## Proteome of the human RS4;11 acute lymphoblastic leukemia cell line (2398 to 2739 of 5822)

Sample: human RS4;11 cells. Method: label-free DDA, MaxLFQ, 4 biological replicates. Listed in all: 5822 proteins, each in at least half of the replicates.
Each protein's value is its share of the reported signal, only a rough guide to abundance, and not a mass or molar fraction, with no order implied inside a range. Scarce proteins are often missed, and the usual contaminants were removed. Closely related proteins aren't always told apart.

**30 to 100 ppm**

| gene | accession | protein |
| --- | --- | --- |
| AATF | Q9NY61 | Protein AATF |
| ABCD3 | P28288 | ATP-binding cassette sub-family D member 3 |
| ABCF3 | Q9NUQ8 | ATP-binding cassette sub-family F member 3 |
| ACADSB | P45954 | Short/branched chain specific acyl-CoA dehydrogenase, mitochondrial |
| ACAP1 | Q15027 | Arf-GAP with coiled-coil, ANK repeat and PH domain-containing protein 1 |
| ACSF2 | Q96CM8 | Medium-chain acyl-CoA ligase ACSF2, mitochondrial |
| ADD3 | Q9UEY8 | Gamma-adducin |
| ADISSP | Q9GZN8 | Adipose-secreted signaling protein |
| AFG2A | Q8NB90 | ATPase family gene 2 protein homolog A |
| AGFG1 | P52594 | Arf-GAP domain and FG repeat-containing protein 1 |
| AKAP8L | Q9ULX6 | A-kinase anchor protein 8-like |
| ALCAM | Q13740 | CD166 antigen |
| ALDH4A1 | P30038 | Delta-1-pyrroline-5-carboxylate dehydrogenase, mitochondrial |
| ANAPC1 | Q9H1A4 | Anaphase-promoting complex subunit 1 |
| ANAPC7 | Q9UJX3 | Anaphase-promoting complex subunit 7 |
| AP3M1 | Q9Y2T2 | AP-3 complex subunit mu-1 |
| APAF1 | O14727 | Apoptotic protease-activating factor 1 |
| ARHGAP35 | Q9NRY4 | Rho GTPase-activating protein 35 |
| ARIH1 | Q9Y4X5 | E3 ubiquitin-protein ligase ARIH1 |
| ARL3 | P36405 | ADP-ribosylation factor-like protein 3 |
| ARMC1 | Q9NVT9 | Armadillo repeat-containing protein 1 |
| ARRB2 | P32121 | Beta-arrestin-2 |
| ATF1 | P18846 | Cyclic AMP-dependent transcription factor ATF-1 |
| ATP6V1H | Q9UI12 | V-type proton ATPase subunit H |
| ATRIP | Q8WXE1 | ATR-interacting protein |
| AURKB | Q96GD4 | Aurora kinase B |
| BACC1 | Q8IXM2 | BPTF-associated chromatin complex component 1 |
| BRD2 | P25440 | Bromodomain-containing protein 2 |
| BRD3 | Q15059 | Bromodomain-containing protein 3 |
| BST2 | Q10589 | Bone marrow stromal antigen 2 |
| BUD23 | O43709 | 18S rRNA (guanine-N(7))-methyltransferase |
| C11orf54 | Q9H0W9 | Ester hydrolase C11orf54 |
| CARMIL2 | Q6F5E8 | Capping protein, Arp2/3 and myosin-I linker protein 2 |
| CARS2 | Q9HA77 | Probable cysteine--tRNA ligase, mitochondrial |
| CASP4 | P49662 | Caspase-4 |
| CBX1 | P83916 | Chromobox protein homolog 1 |
| CCDC22 | O60826 | Coiled-coil domain-containing protein 22 |
| CCDC51 | Q96ER9 | Mitochondrial potassium channel |
| CCDC86 | Q9H6F5 | Coiled-coil domain-containing protein 86 |
| CD22 | P20273 | B-cell receptor CD22 |
| CD2BP2 | O95400 | CD2 antigen cytoplasmic tail-binding protein 2 |
| CD53 | P19397 | Leukocyte surface antigen CD53 |
| CD72 | P21854 | B-cell differentiation antigen CD72 |
| CD99 | P14209 | CD99 antigen |
| CDC23 | Q9UJX2 | Cell division cycle protein 23 homolog |
| CDC27 | P30260 | Cell division cycle protein 27 homolog |
| CDK5 | Q00535 | Cyclin-dependent kinase 5 |
| CERS2 | Q96G23 | Ceramide synthase 2 |
| CFDP1 | Q9UEE9 | Craniofacial development protein 1 |
| CGAS | Q8N884 | Cyclic GMP-AMP synthase |
| CHAF1B | Q13112 | Chromatin assembly factor 1 subunit B |
| CHCHD2/CHCHD2P9 | Q9Y6H1 | Coiled-coil-helix-coiled-coil-helix domain-containing protein 2 |
| CHCHD4 | Q8N4Q1 | Mitochondrial intermembrane space import and assembly protein 40 |
| CHMP1A | Q9HD42 | Charged multivesicular body protein 1a |
| CHMP7 | Q8WUX9 | Charged multivesicular body protein 7 |
| CIT | O14578 | Citron Rho-interacting kinase |
| CKAP2 | Q8WWK9 | Cytoskeleton-associated protein 2 |
| CLIP2 | Q9UDT6 | CAP-Gly domain-containing linker protein 2 |
| CMAS | Q8NFW8 | N-acylneuraminate cytidylyltransferase |
| CMSS1 | Q9BQ75 | Protein CMSS1 |
| CNOT2 | Q9NZN8 | CCR4-NOT transcription complex subunit 2 |
| CNOT3 | O75175 | CCR4-NOT transcription complex subunit 3 |
| COIL | P38432 | Coilin |
| COPS5 | Q92905 | COP9 signalosome complex subunit 5 |
| CORO1B | Q9BR76 | Coronin-1B |
| CPD | O75976 | Carboxypeptidase D |
| CRACR2A | Q9BSW2 | EF-hand calcium-binding domain-containing protein 4B |
| CSRP2 | Q16527 | Cysteine and glycine-rich protein 2 |
| CTDP1 | Q9Y5B0 | RNA polymerase II subunit A C-terminal domain phosphatase |
| CTSS | P25774 | Cathepsin S |
| CYB5A | P00167 | Cytochrome b5 |
| CYP51A1 | Q16850 | Lanosterol 14-alpha demethylase |
| DBR1 | Q9UK59 | Lariat debranching enzyme |
| DCP1A | Q9NPI6 | mRNA-decapping enzyme 1A |
| DCUN1D1 | Q96GG9 | DCN1-like protein 1 |
| DDX41 | Q9UJV9 | Probable ATP-dependent RNA helicase DDX41 |
| DDX52 | Q9Y2R4 | Probable ATP-dependent RNA helicase DDX52 |
| DHX29 | Q7Z478 | ATP-dependent RNA helicase DHX29 |
| DHX37 | Q8IY37 | Probable ATP-dependent RNA helicase DHX37 |
| DHX8 | Q14562 | ATP-dependent RNA helicase DHX8 |
| DIP2B | Q9P265 | Disco-interacting protein 2 homolog B |
| DIS3L2 | Q8IYB7 | DIS3-like exonuclease 2 |
| DNAAF5 | Q86Y56 | Dynein axonemal assembly factor 5 |
| DNAJC10 | Q8IXB1 | DnaJ homolog subfamily C member 10 |
| DPP7 | Q9UHL4 | Dipeptidyl peptidase 2 |
| DUSP23 | Q9BVJ7 | Dual specificity protein phosphatase 23 |
| DYNC2H1 | Q8NCM8 | Cytoplasmic dynein 2 heavy chain 1 |
| ECI2 | O75521 | Enoyl-CoA delta isomerase 2 |
| EED | O75530 | Polycomb protein EED |
| EHBP1L1 | Q8N3D4 | EH domain-binding protein 1-like protein 1 |
| EHMT1 | Q9H9B1 | Histone-lysine N-methyltransferase EHMT1 |
| EIF2B5 | Q13144 | Translation initiation factor eIF2B subunit epsilon |
| ELP2 | Q6IA86 | Elongator complex protein 2 |
| ELP3 | Q9H9T3 | Elongator complex protein 3 |
| EML3 | Q32P44 | Echinoderm microtubule-associated protein-like 3 |
| EP400 | Q96L91 | E1A-binding protein p400 |
| EPN1 | Q9Y6I3 | Epsin-1 |
| ETFDH | Q16134 | Electron transfer flavoprotein-ubiquinone oxidoreductase, mitochondrial |
| EXOC2 | Q96KP1 | Exocyst complex component 2 |
| EXOC7 | Q9UPT5 | Exocyst complex component 7 |
| EXOSC7 | Q15024 | Exosome complex component RRP42 |
| FAM136A | Q96C01 | Protein FAM136A |
| FAM162A | Q96A26 | Protein FAM162A |
| FAM3C | Q92520 | Protein FAM3C |
| FAM91A1 | Q658Y4 | Protein FAM91A1 |
| FHIP2A | Q5W0V3 | FHF complex subunit HOOK interacting protein 2A |
| FKBP11 | Q9NYL4 | Peptidyl-prolyl cis-trans isomerase FKBP11 |
| FOXK1 | P85037 | Forkhead box protein K1 |
| FTH1 | P02794 | Ferritin heavy chain |
| GAB1 | Q13480 | GRB2-associated-binding protein 1 |
| GAMT | Q14353 | Guanidinoacetate N-methyltransferase |
| GCDH | Q92947 | Glutaryl-CoA dehydrogenase, mitochondrial |
| GCLM | P48507 | Glutamate--cysteine ligase regulatory subunit |
| GDI1 | P31150 | Rab GDP dissociation inhibitor alpha |
| GGCT | O75223 | Gamma-glutamylcyclotransferase |
| GINS4 | Q9BRT9 | DNA replication complex GINS protein SLD5 |
| GLYR1 | Q49A26 | Cytokine-like nuclear factor N-PAC |
| GMPPA | Q96IJ6 | Mannose-1-phosphate guanylyltransferase regulatory subunit alpha |
| GMPPB | Q9Y5P6 | Mannose-1-phosphate guanylyltransferase catalytic subunit beta |
| GNE | Q9Y223 | Bifunctional UDP-N-acetylglucosamine 2-epimerase/N-acetylmannosamine kinase |
| GOLGA2 | Q08379 | Golgin subfamily A member 2 |
| GOLIM4 | O00461 | Golgi integral membrane protein 4 |
| GPT2 | Q8TD30 | Alanine aminotransferase 2 |
| GTF2E2 | P29084 | Transcription initiation factor IIE subunit beta |
| GTPBP1 | O00178 | GTP-binding protein 1 |
| GUSB | P08236 | Beta-glucuronidase |
| GYG1 | P46976 | Glycogenin-1 |
| H6PD | O95479 | GDH/6PGL endoplasmic bifunctional protein |
| HEATR3 | Q7Z4Q2 | HEAT repeat-containing protein 3 |
| HECTD1 | Q9ULT8 | E3 ubiquitin-protein ligase HECTD1 |
| HMG20A | Q9NP66 | High mobility group protein 20A |
| HPF1 | Q9NWY4 | Histone PARylation factor 1 |
| HSDL2 | Q6YN16 | Hydroxysteroid dehydrogenase-like protein 2 |
| HSF1 | Q00613 | Heat shock factor protein 1 |
| HSPBP1 | Q9NZL4 | Hsp70-binding protein 1 |
| ICAM2 | P13598 | Intercellular adhesion molecule 2 |
| IDH3G | P51553 | Isocitrate dehydrogenase [NAD] subunit gamma, mitochondrial |
| IFI35 | P80217 | Interferon-induced 35 kDa protein |
| IFITM2 | Q01629 | Interferon-induced transmembrane protein 2 |
| IGBP1 | P78318 | Immunoglobulin-binding protein 1 |
| IL16 | Q14005 | Pro-interleukin-16 |
| ILVBL | A1L0T0 | 2-hydroxyacyl-CoA lyase 2 |
| INTS4 | Q96HW7 | Integrator complex subunit 4 |
| IRGQ | Q8WZA9 | Immunity-related GTPase family Q protein |
| IST1 | P53990 | IST1 homolog |
| ITSN2 | Q9NZM3 | Intersectin-2 |
| KAT7 | O95251 | Histone acetyltransferase KAT7 |
| KIF20B | Q96Q89 | Kinesin-like protein KIF20B |
| KIFBP | Q96EK5 | KIF-binding protein |
| KLHL6 | Q8WZ60 | Kelch-like protein 6 |
| KPNA6 | O60684 | Importin subunit alpha-7 |
| LARP4 | Q71RC2 | La-related protein 4 |
| LSG1 | Q9H089 | Large subunit GTPase 1 homolog |
| LSM2 | Q9Y333 | U6 snRNA-associated Sm-like protein LSm2 |
| LSM3 | P62310 | U6 snRNA-associated Sm-like protein LSm3 |
| LSM7 | Q9UK45 | U6 snRNA-associated Sm-like protein LSm7 |
| LUZP1 | Q86V48 | Leucine zipper protein 1 |
| LY75 | O60449 | Lymphocyte antigen 75 |
| LYRM7 | Q5U5X0 | Complex III assembly factor LYRM7 |
| LZIC | Q8WZA0 | Protein LZIC |
| MAGT1 | Q9H0U3 | Dolichyl-diphosphooligosaccharide--protein glycosyltransferase subunit MAGT1 |
| MAIP1 | Q8WWC4 | m-AAA protease-interacting protein 1, mitochondrial |
| MAPK14 | Q16539 | Mitogen-activated protein kinase 14 |
| MAPKAPK2 | P49137 | MAP kinase-activated protein kinase 2 |
| MBLAC2 | Q68D91 | Acyl-coenzyme A thioesterase MBLAC2 |
| MCRIP1 | C9JLW8 | Mapk-regulated corepressor-interacting protein 1 |
| MFAP1 | P55081 | Microfibrillar-associated protein 1 |
| MFN2 | O95140 | Mitofusin-2 |
| MICOS13 | Q5XKP0 | MICOS complex subunit MIC13 |
| MIPEP | Q99797 | Mitochondrial intermediate peptidase |
| MMUT | P22033 | Methylmalonyl-CoA mutase, mitochondrial |
| MON2 | Q7Z3U7 | Protein MON2 homolog |
| MORC3 | Q14149 | MORC family CW-type zinc finger protein 3 |
| MPG | P29372 | DNA-3-methyladenine glycosylase |
| MPI | P34949 | Mannose-6-phosphate isomerase |
| MRPL14 | Q6P1L8 | Large ribosomal subunit protein uL14m |
| MRPL3 | P09001 | Large ribosomal subunit protein uL3m |
| MRPL44 | Q9H9J2 | Large ribosomal subunit protein mL44 |
| MRPL45 | Q9BRJ2 | Large ribosomal subunit protein mL45 |
| MRPL47 | Q9HD33 | Large ribosomal subunit protein uL29m |
| MRPL50 | Q8N5N7 | Large ribosomal subunit protein mL50 |
| MRPL53 | Q96EL3 | Large ribosomal subunit protein mL53 |
| MRPL9 | Q9BYD2 | Large ribosomal subunit protein bL9m |
| MRPS18A | Q9NVS2 | Large ribosomal subunit protein mL66 |
| MRPS27 | Q92552 | Small ribosomal subunit protein mS27 |
| MRPS30 | Q9NP92 | Large ribosomal subunit protein mL65 |
| MRPS31 | Q92665 | Small ribosomal subunit protein mS31 |
| MRPS34 | P82930 | Small ribosomal subunit protein mS34 |
| MRPS7 | Q9Y2R9 | Small ribosomal subunit protein uS7m |
| MSH3 | P20585 | DNA mismatch repair protein Msh3 |
| MTPAP | Q9NVV4 | Poly(A) RNA polymerase, mitochondrial |
| MYO5A | Q9Y4I1 | Unconventional myosin-Va |
| NAPG | Q99747 | Gamma-soluble NSF attachment protein |
| NAPRT | Q6XQN6 | Nicotinate phosphoribosyltransferase |
| NCAPG2 | Q86XI2 | Condensin-2 complex subunit G2 |
| NCSTN | Q92542 | Nicastrin |
| NDUFA13 | Q9P0J0 | NADH dehydrogenase [ubiquinone] 1 alpha subcomplex subunit 13 |
| NDUFAF2 | Q8N183 | NADH dehydrogenase [ubiquinone] 1 alpha subcomplex assembly factor 2 |
| NDUFB11 | Q9NX14 | NADH dehydrogenase [ubiquinone] 1 beta subcomplex subunit 11, mitochondrial |
| NDUFV2 | P19404 | NADH dehydrogenase [ubiquinone] flavoprotein 2, mitochondrial |
| NELFCD | Q8IXH7 | Negative elongation factor C/D |
| NIF3L1 | Q9GZT8 | NIF3-like protein 1 |
| NIPSNAP1 | Q9BPW8 | Protein NipSnap homolog 1 |
| NIPSNAP2 | O75323 | Protein NipSnap homolog 2 |
| NMI | Q13287 | N-myc-interactor |
| NOL7 | Q9UMY1 | U3 small nucleolar RNA-associated protein NOL7 |
| NOL8 | Q76FK4 | Nucleolar protein 8 |
| NSD3 | Q9BZ95 | Histone-lysine N-methyltransferase NSD3 |
| NUDCD2 | Q8WVJ2 | NudC domain-containing protein 2 |
| NUDT19 | A8MXV4 | Acyl-coenzyme A diphosphatase NUDT19 |
| NUP37 | Q8NFH4 | Nucleoporin Nup37 |
| NUP58 | Q9BVL2 | Nucleoporin p58/p45 |
| ORC2 | Q13416 | Origin recognition complex subunit 2 |
| ORC3 | Q9UBD5 | Origin recognition complex subunit 3 |
| OTULIN | Q96BN8 | Ubiquitin thioesterase otulin |
| PAIP2 | Q9BPZ3 | Polyadenylate-binding protein-interacting protein 2 |
| PAXX | Q9BUH6 | Protein PAXX |
| PCF11 | O94913 | Pre-mRNA cleavage complex 2 protein Pcf11 |
| PCID2 | Q5JVF3 | PCI domain-containing protein 2 |
| PCYOX1 | Q9UHG3 | Prenylcysteine oxidase 1 |
| PDE7A | Q13946 | High affinity 3',5'-cyclic-AMP phosphodiesterase 7A |
| PEF1 | Q9UBV8 | Peflin |
| PGM3 | O95394 | Phosphoacetylglucosamine mutase |
| PGP | A6NDG6 | Glycerol-3-phosphate phosphatase |
| PGRMC2 | O15173 | Membrane-associated progesterone receptor component 2 |
| PIK3C3 | Q8NEB9 | Phosphatidylinositol 3-kinase catalytic subunit type 3 |
| PITPNA | Q00169 | Phosphatidylinositol transfer protein alpha isoform |
| PLCG1 | P19174 | 1-phosphatidylinositol 4,5-bisphosphate phosphodiesterase gamma-1 |
| PLOD3 | O60568 | Multifunctional procollagen lysine hydroxylase and glycosyltransferase LH3 |
| PMM2 | O15305 | Phosphomannomutase 2 |
| POFUT1 | Q9H488 | GDP-fucose protein O-fucosyltransferase 1 |
| POLA2 | Q14181 | DNA polymerase alpha subunit B |
| PPFIA1 | Q13136 | Liprin-alpha-1 |
| PPHLN1 | Q8NEY8 | Periphilin-1 |
| PPIP5K2 | O43314 | Inositol hexakisphosphate and diphosphoinositol-pentakisphosphate kinase 2 |
| PPM1B | O75688 | Protein phosphatase 1B |
| PPP1R14B | Q96C90 | Protein phosphatase 1 regulatory subunit 14B |
| PPP4C | P60510 | Serine/threonine-protein phosphatase 4 catalytic subunit |
| PPP4R1 | Q8TF05 | Serine/threonine-protein phosphatase 4 regulatory subunit 1 |
| PPWD1 | Q96BP3 | Peptidylprolyl isomerase domain and WD repeat-containing protein 1 |
| PRKCD | Q05655 | Protein kinase C delta type |
| PRSS12 | P56730 | Neurotrypsin |
| PSMD5 | Q16401 | 26S proteasome non-ATPase regulatory subunit 5 |
| PSME3IP1 | Q9GZU8 | PSME3-interacting protein |
| PSMG2 | Q969U7 | Proteasome assembly chaperone 2 |
| PTCD1 | O75127 | Pentatricopeptide repeat-containing protein 1, mitochondrial |
| PTPN23 | Q9H3S7 | Tyrosine-protein phosphatase non-receptor type 23 |
| PYM1 | Q9BRP8 | Partner of Y14 and mago |
| RABEP2 | Q9H5N1 | Rab GTPase-binding effector protein 2 |
| RABL6 | Q3YEC7 | Rab-like protein 6 |
| RAD23A | P54725 | UV excision repair protein RAD23 homolog A |
| RBM12B | Q8IXT5 | RNA-binding protein 12B |
| RBM42 | Q9BTD8 | RNA-binding protein 42 |
| REPIN1 | Q9BWE0 | DNA-binding protein REPIN1 |
| RHOT2 | Q8IXI1 | Mitochondrial Rho GTPase 2 |
| RIC8A | Q9NPQ8 | Chaperone Ric-8A |
| RLIG1 | Q8N999 | RNA ligase 1 |
| RMDN1 | Q96DB5 | Regulator of microtubule dynamics protein 1 |
| RNASEH2C | Q8TDP1 | Ribonuclease H2 subunit C |
| RNF2 | Q99496 | E3 ubiquitin-protein ligase RING2 |
| RPIA | P49247 | Ribose-5-phosphate isomerase |
| RPS27L | Q71UM5 | Ribosomal protein eS27-like |
| RRP15 | Q9Y3B9 | RRP15-like protein |
| RRP7A | Q9Y3A4 | Ribosomal RNA-processing protein 7 homolog A |
| RRP8 | O43159 | Ribosomal RNA-processing protein 8 |
| RSBN1L | Q6PCB5 | Lysine-specific demethylase RSBN1L |
| RTF2 | Q9BY42 | Replication termination factor 2 |
| SAP130 | Q9H0E3 | Histone deacetylase complex subunit SAP130 |
| SCML2 | Q9UQR0 | Sex comb on midleg-like protein 2 |
| SCO1 | O75880 | Protein SCO1 homolog, mitochondrial |
| SDAD1 | Q9NVU7 | Protein SDA1 homolog |
| SDHC | Q99643 | Succinate dehydrogenase cytochrome b560 subunit, mitochondrial |
| SEC24B | O95487 | Protein transport protein Sec24B |
| SEC61B | P60468 | Protein transport protein Sec61 subunit beta |
| SEPTIN11 | Q9NVA2 | Septin-11 |
| SFSWAP | Q12872 | Splicing factor, suppressor of white-apricot homolog |
| SIT1 | Q9Y3P8 | Signaling threshold-regulating transmembrane adapter 1 |
| SLAIN1 | Q8ND83 | SLAIN motif-containing protein 1 |
| SLC25A24 | Q6NUK1 | Mitochondrial adenyl nucleotide antiporter SLC25A24 |
| SLC4A7 | Q9Y6M7 | Sodium bicarbonate cotransporter 3 |
| SLFN11 | Q7Z7L1 | Schlafen family member 11 |
| SMAD3 | P84022 | Mothers against decapentaplegic homolog 3 |
| SMC6 | Q96SB8 | Structural maintenance of chromosomes protein 6 |
| SNX27 | Q96L92 | Sorting nexin-27 |
| SP1 | P08047 | Transcription factor Sp1 |
| SPTLC1 | O15269 | Serine palmitoyltransferase 1 |
| SQSTM1 | Q13501 | Sequestosome-1 |
| SSU72 | Q9NP77 | RNA polymerase II subunit A C-terminal domain phosphatase SSU72 |
| STAG1 | Q8WVM7 | Cohesin subunit SA-1 |
| STAT3 | P40763 | Signal transducer and activator of transcription 3 |
| STAT5A | P42229 | Signal transducer and activator of transcription 5A |
| STAT6 | P42226 | Signal transducer and activator of transcription 6 |
| STK38 | Q15208 | Serine/threonine-protein kinase 38 |
| STX4 | Q12846 | Syntaxin-4 |
| TACC3 | Q9Y6A5 | Transforming acidic coiled-coil-containing protein 3 |
| TARBP1 | Q13395 | tRNA (guanosine(18)-2'-O)-methyltransferase TARBP1 |
| TATDN1 | Q6P1N9 | Deoxyribonuclease TATDN1 |
| TCF12 | Q99081 | Transcription factor 12 |
| TERF2 | Q15554 | Telomeric repeat-binding factor 2 |
| THOC6 | Q86W42 | THO complex subunit 6 |
| THUMPD3 | Q9BV44 | tRNA (guanine(6)-N(2))-methyltransferase THUMP3 |
| TIMELESS | Q9UNS1 | Protein timeless homolog |
| TIMM8B | Q9Y5J9 | Mitochondrial import inner membrane translocase subunit Tim8 B |
| TMEM33 | P57088 | Transmembrane protein 33 |
| TNPO2 | O14787 | Transportin-2 |
| TRA2A | Q13595 | Transformer-2 protein homolog alpha |
| TRAPPC8 | Q9Y2L5 | Trafficking protein particle complex subunit 8 |
| TRIM56 | Q9BRZ2 | E3 ubiquitin-protein ligase TRIM56 |
| TRIP11 | Q15643 | Thyroid receptor-interacting protein 11 |
| TRMT1 | Q9NXH9 | tRNA (guanine(26)-N(2))-dimethyltransferase |
| TRUB1 | Q8WWH5 | Pseudouridylate synthase TRUB1 |
| TTC27 | Q6P3X3 | Tetratricopeptide repeat protein 27 |
| TTC9C | Q8N5M4 | Tetratricopeptide repeat protein 9C |
| TUBA1C | Q9BQE3 | Tubulin alpha-1C chain |
| TUBA4A | P68366 | Tubulin alpha-4A chain |
| TUBB2B | Q9BVA1 | Tubulin beta-2B chain |
| TXN2 | Q99757 | Thioredoxin, mitochondrial |
| UBE2V2 | Q15819 | Ubiquitin-conjugating enzyme E2 variant 2 |
| UBR7 | Q8N806 | Putative E3 ubiquitin-protein ligase UBR7 |
| UFD1 | Q92890 | Ubiquitin recognition factor in ER-associated degradation protein 1 |
| UPF3B | Q9BZI7 | Regulator of nonsense transcripts 3B |
| UQCR10 | Q9UDW1 | Cytochrome b-c1 complex subunit 9 |
| URB2 | Q14146 | Unhealthy ribosome biogenesis protein 2 homolog |
| USP19 | O94966 | Ubiquitin carboxyl-terminal hydrolase 19 |
| USP22 | Q9UPT9 | Ubiquitin carboxyl-terminal hydrolase 22 |
| USP4 | Q13107 | Ubiquitin carboxyl-terminal hydrolase 4 |
| USP47 | Q96K76 | Ubiquitin carboxyl-terminal hydrolase 47 |
| USP8 | P40818 | Ubiquitin carboxyl-terminal hydrolase 8 |
| UTP6 | Q9NYH9 | U3 small nucleolar RNA-associated protein 6 homolog |
| VAMP3 | Q15836 | Vesicle-associated membrane protein 3 |
| VKORC1L1 | Q8N0U8 | Vitamin K epoxide reductase complex subunit 1-like protein 1 |
| VLDLR | P98155 | Very low-density lipoprotein receptor |
| WAC | Q9BTA9 | WW domain-containing adapter protein with coiled-coil |
| WDR33 | Q9C0J8 | pre-mRNA 3' end processing protein WDR33 |
| WDR70 | Q9NW82 | WD repeat-containing protein 70 |
| WDR76 | Q9H967 | WD repeat-containing protein 76 |
| WRNIP1 | Q96S55 | ATPase WRNIP1 |
| XPC | Q01831 | DNA repair protein complementing XP-C cells |
| XRN1 | Q8IZH2 | 5'-3' exoribonuclease 1 |
| YARS2 | Q9Y2Z4 | Tyrosine--tRNA ligase, mitochondrial |
| ZFP91 | Q96JP5 | E3 ubiquitin-protein ligase ZFP91 |
| ZNRD2 | O60232 | Protein ZNRD2 |